Equus caballus Protein associated with LIN7 2, MAGUK p55 family member (PALS2)

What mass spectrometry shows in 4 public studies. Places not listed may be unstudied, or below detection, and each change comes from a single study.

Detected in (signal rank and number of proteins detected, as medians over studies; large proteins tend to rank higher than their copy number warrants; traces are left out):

articular cartilage: #670 of 3000 (1 study)
dental pulp: #510 of 880 (1 study)
superficial digital flexor tendon: #2000 of 4600 (1 study)
deep digital flexor tendon: #2300 of 3900 (1 study)
myofibroblasts: #2200 of 3200 (1 study)
common digital extensor tendon: #2400 of 3800 (1 study)